**Glutathione S-transferase family protein (PP_3742) in Pseudomonas putida [Q88GI1]**

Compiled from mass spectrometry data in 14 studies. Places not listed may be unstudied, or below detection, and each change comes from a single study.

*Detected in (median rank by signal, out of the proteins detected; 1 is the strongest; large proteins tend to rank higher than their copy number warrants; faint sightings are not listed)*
  cultured cells; rank 790 of 2000 (14 studies, middle half 730 to 950)

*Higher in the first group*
  48 h vs 8 h in deepwell plates, in Pseudomonas putida KT2440 engineered strain 2595: 1.6-fold (n=3)

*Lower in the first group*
  gacA deletion vs parent strain, in engineered Pseudomonas putida KT2440 strain 2162 cells: 5.7-fold (n=4)
  L-malate added to D-alanine vs D-alanine alone, in engineered Pseudomonas putida KT2440 strain grown in M9 minimal medium: 1.5-fold (n=3)
  isoprenol vs no isoprenol, in Pseudomonas putida KT2440 strain HGL0500 cultured in M9 glucose medium: 1.6-fold (n=3)
  acetate-evolved clone vs parental strain, both grown in 100 mM acetate, in genome-reduced Pseudomonas putida KT2440 SEM1.4 cells grown on acetate minimal medium: 12-fold (n=4)
  gacA E197K and fabB L77P double mutant vs parental strain, both grown in 100 mM acetate, in genome-reduced Pseudomonas putida KT2440 SEM1.4 cells grown on acetate minimal medium: 21-fold (n=4)